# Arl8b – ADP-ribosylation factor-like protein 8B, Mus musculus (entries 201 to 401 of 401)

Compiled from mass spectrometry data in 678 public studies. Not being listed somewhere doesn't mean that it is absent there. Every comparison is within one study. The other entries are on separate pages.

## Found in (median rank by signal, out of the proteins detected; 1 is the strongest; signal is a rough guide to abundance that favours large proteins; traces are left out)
- prefrontal cortex; rank 1900 of 6200 (3 studies, 1400 to 2100)
- left atrium; rank 1800 of 5300 (2 studies, 550 to 3000)
- hippocampal graft (Homo sapiens with Mus musculus); rank 2200 of 7600 (1 study)
- lineage-negative bone marrow cells; rank 1600 of 4000 (1 study)
- back skin; rank 1500 of 3600 (1 study)
- late 1-cell embryo; rank 1800 of 5200 (2 studies, 1000 to 2600)
- gastruloids; rank 1700 of 4400 (1 study)
- granulosa cells; rank 1500 of 3200 (1 study)
- synovial fluid cells; rank 1500 of 3100 (1 study)
- cerebrospinal fluid; rank 1100 of 1900 (2 studies, 1000 to 1200)
- LM3 cells; rank 2000 of 5800 (1 study)
- right atrium; rank 2000 of 5500 (2 studies, 590 to 3300)
- cortico-hippocampal neurons; rank 1600 of 3800 (1 study)
- activated B cells; rank 2400 of 7800 (2 studies, 2200 to 2500)
- lung tumor; rank 1900 of 5000 (2 studies)
- embryo; rank 2000 of 5400 (2 studies, 1600 to 2400)
- lymph node T cells; rank 2300 of 7000 (1 study)
- head; rank 2100 of 5800 (1 study)
- cecum; rank 1800 of 4200 (1 study)
- glomerular endothelial cells; rank 1800 of 4000 (1 study)
- T cells; rank 2300 of 6800 (2 studies, 2200 to 2400)
- somites; rank 2400 of 7500 (1 study)
- anterior presomitic mesoderm; rank 2400 of 7500 (1 study)
- hippocampal slice culture; rank 1200 of 1800 (1 study)
- embryonic stem cells; rank 2100 of 5500 (16 studies, middle half 1400 to 3000)
- retinal progenitor cells; rank 2100 of 4700 (1 study)
- CT26 cells; rank 1400 of 2100 (1 study)
- colon epithelial cells; rank 2000 of 4700 (4 studies, 700 to 3800)
- activated splenocytes; rank 2100 of 5000 (1 study)
- posterior presomitic mesoderm; rank 2600 of 7400 (1 study)
- lung tumor-derived cells; rank 1400 of 2000 (1 study)
- Pfa1 embryonic fibroblasts; rank 1300 of 1900 (1 study)
- diaphragm; rank 2400 of 6100 (1 study)
- mIMCD-3 cells; rank 2200 of 5100 (2 studies, 1200 to 3200)
- cytotoxic T cells; rank 2500 of 6600 (5 studies, 1200 to 3800)
- round spermatids; rank 2600 of 7000 (1 study)
- mesangial cells; rank 1800 of 3500 (1 study)
- liver sinusoidal endothelial cells; rank 2500 of 6500 (1 study)
- cardiomyocytes; rank 2000 of 3900 (2 studies, 850 to 3100)
- cortical GFP-negative cells; rank 2000 of 3900 (2 studies, 1600 to 2500)
- cardiac endothelial cells; rank 1500 of 2100 (1 study)
- Th2 cells; rank 2700 of 7200 (2 studies, 2500 to 2900)
- spleen B cells; rank 2500 of 5900 (2 studies, 2000 to 3000)
- forebrain; rank 2900 of 7600 (1 study)
- ventral tegmental area; rank 1900 of 3200 (1 study)
- embryonic cerebral cortex; rank 2700 of 6200 (2 studies, 1800 to 3500)
- intestinal organoids; rank 2500 of 5300 (2 studies, 2000 to 2900)
- naive CD4+ T cells; rank 1900 of 3100 (1 study)
- cortical astrocytes; rank 2800 of 6500 (1 study)
- peripheral nerve; rank 1900 of 2900 (1 study)
- iKras PDAC cells; rank 2500 of 5100 (1 study)
- neural stem cells; rank 2200 of 4000 (3 studies, 1400 to 2400)
- B16-F10 cells; rank 3000 of 7400 (1 study)
- pancreatic epithelial cells; rank 2600 of 5400 (1 study)
- pre-B cells; rank 2000 of 3100 (1 study)
- lung fibroblasts; rank 3000 of 7100 (1 study)
- Th17 cells; rank 2500 of 4600 (2 studies, 1500 to 3400)
- colon epithelium (Mus musculus with Citrobacter rodentium); rank 2900 of 6300 (1 study)
- activated CD4+ T cells; rank 2500 of 4600 (2 studies, 2200 to 2800)
- natural killer cells; rank 2500 of 4600 (2 studies, 2200 to 2900)
- CLU177 cells; rank 2500 of 4100 (1 study)
- reprogrammed hepatocytes; rank 2400 of 3800 (1 study)
- NSC-34 cells; rank 3100 of 6300 (1 study)
- spermatocytes; rank 3300 of 7000 (1 study)
- pelvis; rank 3100 of 6100 (1 study)
- fetal liver HSPCs; rank 2400 of 3800 (1 study)
- forearm bone; rank 3200 of 6400 (1 study)
- kidney medullary cells; rank 2700 of 4200 (1 study)
- B16 cells; rank 3200 of 5600 (1 study)
- B cells; rank 3300 of 6000 (3 studies, 1600 to 3400)
- spinal cord stem cell cultures; rank 3000 of 4900 (1 study)
- pluripotent stem cells; rank 3700 of 7000 (1 study)
- femur; rank 3500 of 6200 (1 study)
- cardiac outflow tract; rank 3500 of 6200 (1 study)
- ML-1 cells; rank 3800 of 7100 (1 study)
- CGR8 cells; rank 3500 of 6000 (1 study)
- neocortex; rank 3400 of 5100 (1 study)
- skin fibroblasts; rank 3500 of 5400 (1 study)
- LLC cells; rank 3600 of 5500 (1 study)
- muscle stem cells; rank 3900 of 5900 (2 studies, 3200 to 4500)
- MH22a cells; rank 4200 of 6300 (1 study)
- embryo head; rank 4600 of 7400 (1 study)
- bone marrow inflammatory monocytes; rank 4600 of 6700 (1 study)
- spermatogonia; rank 4900 of 7300 (1 study)

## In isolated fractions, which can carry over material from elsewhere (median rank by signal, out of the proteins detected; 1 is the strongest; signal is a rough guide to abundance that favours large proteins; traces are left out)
- brain microvessels, microvascular fragments; rank 100 of 9100 (1 study)
- liver, extracellular matrix; rank 89 of 2800 (1 study)
- lung, extracellular vesicles; rank 130 of 2600 (1 study)
- bone marrow, membranes; rank 240 of 8500 (1 study)
- bone marrow-derived macrophages, phagosomes; rank 130 of 2100 (1 study)
- RAW264.7 cells, phagosomes; rank 160 of 2800 (1 study)
- small intestinal epithelial cells, membranes; rank 360 of 6400 (1 study)
- mesothelial cells, membranes; rank 410 of 6000 (1 study)
- E0771 LM2 cells, plasma membrane; rank 310 of 3300 (1 study)
- striatum, synaptosomes; rank 480 of 7800 (1 study)
- B16-F1 cells, extracellular vesicles; rank 220 of 1500 (1 study)
- brain and spinal cord, myelin; rank 380 of 4400 (1 study)
- hepatic stellate cells, membranes; rank 410 of 3900 (1 study)
- bone marrow-derived dendritic cells, phagosomes; rank 320 of 2300 (1 study)
- B16-F10 cells, extracellular vesicles; rank 320 of 1400 (2 studies, 300 to 330)
- dermal microvascular endothelial cells, extracellular vesicles; rank 480 of 3300 (1 study)
- brown adipocytes, mitochondria; rank 480 of 3200 (1 study)
- dental epithelium, nucleus; rank 390 of 2000 (1 study)
- brain, extracellular vesicles; rank 320 of 1300 (3 studies, 210 to 330)
- cortical neuron soma, soma; rank 700 of 5800 (1 study)
- spleen, integral membranes; rank 440 of 2200 (1 study)
- heart, mitochondria; rank 520 of 3000 (1 study)
- liver, mitochondria; rank 490 of 2700 (1 study)
- Neuro-2a cells, soluble fraction; rank 340 of 1300 (1 study)
- C2C12 cells, cytoplasm; rank 800 of 6900 (1 study)
- B16-F1R2 cells, extracellular vesicles; rank 390 of 1500 (1 study)
- GT1-7 cells, light organelle pellet; rank 610 of 3500 (1 study)
- gonadal white adipocytes, culture medium; rank 880 of 6900 (1 study)
- urinary bladder, integral membranes; rank 490 of 1800 (1 study)
- skeletal muscle, soluble fraction; rank 640 of 3100 (1 study)
- intestine, integral membranes; rank 520 of 1900 (1 study)
- gastrocnemius muscle, soluble fraction; rank 770 of 4300 (1 study)
- lung, integral membranes; rank 580 of 2200 (1 study)
- striatum, synaptic membranes; rank 620 of 2400 (1 study)
- cortical neurons, membranes; rank 590 of 2100 (1 study)
- cerebral cortex, synaptoneurosomes; rank 1200 of 8600 (1 study)
- brain, mitochondria; rank 650 of 2400 (1 study)
- small intestinal epithelial cells, cytosol; rank 940 of 4900 (1 study)
- brain endothelial cells, extracellular vesicles; rank 960 of 4900 (1 study)
- brain, membranes; rank 870 of 3900 (3 studies, 490 to 1100)
- cerebral cortex, synaptosomes; rank 1300 of 8100 (1 study)
- cortical neuron neurites, neurites; rank 1000 of 4500 (1 study)
- heart left ventricle, soluble fraction; rank 920 of 3800 (1 study)
- hippocampus, synaptosomes; rank 1100 of 5000 (3 studies, 850 to 1100)
- J774 macrophages, light membranes; rank 850 of 3100 (1 study)
- MH-S cells, extracellular vesicles; rank 1000 of 4300 (1 study)
- heart, membranes; rank 970 of 3800 (2 studies, 580 to 1300)
- hippocampus, P2 membrane fraction; rank 850 of 2900 (1 study)
- liver, cytoplasm; rank 1300 of 6600 (1 study)
- inferior colliculus, synaptosome-enriched P2 fraction; rank 1200 of 4700 (1 study)
- bone marrow, cytoplasm; rank 1500 of 8000 (1 study)
- hippocampus, cytosol; rank 1500 of 7800 (1 study)
- retina, membranes; rank 1100 of 4200 (1 study)
- cerebral cortex, cytosol; rank 1700 of 8200 (1 study)
- embryonic stem cells, nucleus; rank 2000 of 6700 (1 study)

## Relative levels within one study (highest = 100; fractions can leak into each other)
- 2-cell embryo 100, metaphase II oocytes 98, 1-cell embryo 92, germinal vesicle oocytes 80, down to blastocyst 32
- 4-cell embryo 100, morula 81, MII oocytes 81, 8-cell embryo 77, down to blastocyst 49
- tendon 100, muscle-tendon junction 38, skeletal muscle 33
- cultured microglia 100, microglia 51, BV-2 cells 49
- brain 100, lung 84, subcutaneous white adipose tissue 52, stomach 49, down to liver 19
- fractions of 4T1 cells: blebbisomes 100, large extracellular vesicles 53, 2800 g pellet 53, small extracellular vesicles 37, down to motile vesicles 36

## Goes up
- high-fat diet vs regular chow diet, 3 months — aorta of Ldlr-deficient mice — 2.9-fold (n=4)
- high-fat diet vs regular chow diet, 6 months — aorta of Ldlr-deficient mice — 5.1-fold (n=4)
- Compound 27 Elovl1 inhibitor (7 days) vs vehicle — membrane fraction of bone marrow cells from INR leukemic mice co-cultured with bone marrow endothelial cells — 1.5-fold (n=3)
- 4 weeks vs 1 week of age — brain of C57BL/6J mice — 1.7-fold (n=9)
- APP transgenic vs wild type, both vehicle-treated — cortical membrane fraction of female B6C3F1/J mice, reconstituted in peptidiscs — 1.7-fold (n=3)
- CYLD-deficient vs wild-type, day 3 of reprogramming — mouse embryonic fibroblasts and early iPSC colonies during reprogramming with Yamanaka factors — 1.5-fold (n=3)
- Bud23 knockout (Mck-Cre) vs Cre-negative littermate control — hearts of 26-day-old Bud23 fl/fl mice — 2.1-fold (n=3)
- day 4 neutrophils vs day 0 progenitors, control cells — neutrophils differentiated from mouse Hoxb8 cells for 4 days vs mouse Hoxb8 cell-derived progenitors, before differentiation — 2.6-fold (n=3)
- 450 mOsm/l medium vs 350 mOsm/l control, both at 37 °C — quiescent primary lung fibroblasts from mice, grown to confluence in culture — 1.9-fold (n=2)
- LPS (100 ng/ml, 24 h) vs untrained — macrophages differentiated in culture from mouse Hoxb8 progenitors with M-CSF — 1.5-fold (n=4)
- osmotic stress (sucrose 450 mosm/L, 24 h) vs control medium, both mock transfected — mouse embryonic fibroblast (MEF) cells — 1.7-fold (n=5)
- osmotic stress (sucrose 450 mosm/L, 24 h) vs control medium, both Bpgm knockdown — mouse embryonic fibroblast (MEF) cells — 1.8-fold (n=5)
- postnatal day 15 vs day 10 — oocytes isolated from mouse ovaries — 1.6-fold (n=6)
- beta-cell Vps41 knockout vs floxed control — pancreatic islets of female mice — 3.3-fold (n=3)
- beta-cell Atg7 knockout vs littermate control — islets of Langerhans from young adult mice — 1.9-fold (n=3)
- high-fat diet vs control diet — visceral white adipose tissue of adult male C57BL/6 mice — 1.7-fold (n=6)

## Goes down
- LPS + IL-4 stimulation vs naive — primary B cells from mouse lymph nodes, activated in culture — 3.2-fold (n=3)
- activated vs naive — primary B cells from mouse lymph nodes — 2.1-fold (n=3)
- anti-CD40 + IL-4 (40 h) vs naive — B cells purified from lymph nodes of adult C57BL/6 mice — 2.2-fold (n=3)
- anti-IgM + anti-CD40 + IL-4 (40 h) vs naive — B cells purified from lymph nodes of adult C57BL/6 mice — 1.6-fold (n=3)
- anti-IgM + IL-4 (40 h) vs naive — B cells purified from lymph nodes of adult C57BL/6 mice — 2.3-fold (n=3)
- blastocyst vs full-grown oocyte — blastocysts from C57BL/6J female x PWK/PhJ male mice, cultured in vitro from 8-cell embryos vs full-grown oocytes of C57BL/6J female mice — 2.9-fold (n=2)
- Emc3 knockout vs floxed control — brown adipose tissue of mice — 1.6-fold (n=3)
- day 3 vs day 0 of reprogramming, CYLD-deficient — mouse embryonic fibroblasts and early iPSC colonies during reprogramming with Yamanaka factors — 1.7-fold (n=3)
- heterozygous Chchd10 mutant knock-in vs wild type — heart tissue of mice — 1.3-fold (n=4)
- Rbm20-R636Q homozygous (DCM) vs wild type, both given PBS — hearts of mice — 1.4-fold (n=4)
- Rbm20 R636Q knock-in vs wild type — NP-40 soluble fraction of left ventricles of 14-17 week old mice — 1.3-fold (n=6)
- Pam3CSK4 priming then transfected Kdo2-lipid A vs untreated — immortalized bone-marrow-derived macrophages from mice — 1.8-fold (n=3)
- Pam3CSK4 priming then transfected lipid IVa vs untreated — immortalized bone-marrow-derived macrophages from mice — 1.9-fold (n=3)
- LPS (6 h) vs untreated — immortalized mouse macrophages (wild type) — 1.8-fold (n=3)
- LPS (24 h) vs untreated — immortalized mouse macrophages (wild type) — 1.6-fold (n=3)
- LPS (6 h) vs untreated, in MARCKS knockout cells — immortalized mouse macrophages with CRISPR MARCKS knockout — 1.7-fold (n=3)
- LPS (24 h) vs untreated, in MARCKS knockout cells — immortalized mouse macrophages with CRISPR MARCKS knockout — 1.7-fold (n=3)
- DEN-induced tumor vs saline-treated liver — mitochondria isolated from liver of adult C3H/HeJ mice — 2.3-fold (n=8)
- high-fat diet vs normal chow diet — liver of mice — 1.5-fold (n=8)
- 4F mini-oocytes (day 21) vs in vivo fully grown oocytes — oocyte-like cells (mini-oocytes) induced in culture from mouse embryonic stem cells vs fully grown oocytes collected from ovaries of mice — 2-fold (n=3)
- 8F mini-oocytes (day 21) vs in vivo fully grown oocytes — oocyte-like cells (mini-oocytes) induced in culture from mouse embryonic stem cells vs fully grown oocytes collected from ovaries of mice — 1.9-fold (n=3)
- monocytic MDSC vs TAM — purified monocytic myeloid-derived suppressor cells differentiated ex vivo from bone marrow of C57BL/6 mice vs ex vivo differentiated bone marrow-derived myeloid cells of C57BL/6 mice cultured in B16F0-MCSF conditioned medium — 10-fold (n=3)
- smooth muscle-specific LRP1 knockout vs wild type — superior mesenteric artery of 14-week-old mice — 1.7-fold (n=4)

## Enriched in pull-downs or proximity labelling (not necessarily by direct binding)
- FZD4-BioID pull-down vs GFP-BioID pull-down — streptavidin pull-downs of V5-FZD4-BioID from mouse bEnd.3 brain endothelial cells vs streptavidin pull-downs of GFP-BioID from mouse bEnd.3 brain endothelial cells — 2.9-fold (n=2)
- LysoTag lysosome IP vs mock IP, wild-type VPS35 — anti-HA pull-downs from immortalized mouse embryonic fibroblasts — 29-fold (n=6)
- LysoTag lysosome IP vs mock IP, VPS35 D620N — anti-HA pull-downs from immortalized mouse embryonic fibroblasts — 31-fold (n=6)
- LysoTag lysosome IP vs mock IP — anti-HA pull-downs from homozygous VPS35 D620N knock-in mouse embryonic fibroblasts — 16-fold (n=6)
- with biotin-phenol vs without biotin-phenol, wild-type TBK1 — streptavidin pull-downs of protease-protected autophagosome content from APEX2-LC3B-expressing mouse embryonic fibroblasts — 2.5-fold (n=4, technical repeats)
- TMEM192-3xHA Lyso-IP vs TMEM192-2xFlag control IP — lysosomal immunoprecipitates from doxycycline-inducible Cas9 mouse embryonic fibroblasts expressing TMEM192 tags — 2.7-fold (n=4)
- LysoTag (L+) lysosome IP vs control (L-) IP — lysosome immunoprecipitates from liver of adult mice — 96-fold (n=3)
- TMEM192-3xHA anti-HA LysoIP vs untagged background, cells without human APOE — anti-HA lysosome immunoprecipitates from mouse Neuro-2a neuroblastoma cells — 38-fold (n=3)
- TMEM192-3xHA anti-HA LysoIP vs untagged background, cells expressing human APOE3 — anti-HA lysosome immunoprecipitates from mouse Neuro-2a neuroblastoma cells — 39-fold (n=3)
- TMEM192-3xHA anti-HA LysoIP vs untagged background, cells expressing human APOE4 — anti-HA lysosome immunoprecipitates from mouse Neuro-2a neuroblastoma cells — 48-fold (n=3)

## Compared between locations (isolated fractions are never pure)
- MoVes vs large EVs — extracellular vesicles from mouse 4T1 breast cancer cells — 1.7-fold lower (n=3)
- kidney vs liver, ZT4 — Mus musculus nuclear extract — 1.9-fold higher (n=3)
- liver vs brain — Mus musculus — 1.6-fold lower (n=2)
- lung vs liver, ZT7 — Mus musculus nuclear extract — 2.1-fold higher (n=3)
- outer nuclear layer vs photoreceptor segments, in control mice — Mus musculus — 2.4-fold lower (n=6)
- tendon vs central muscle — soleus muscle of mice, dissected into parts — 2.7-fold higher (n=4)
- tendon vs muscle-tendon junction — soleus muscle of mice, dissected into parts — 2.4-fold higher (n=4)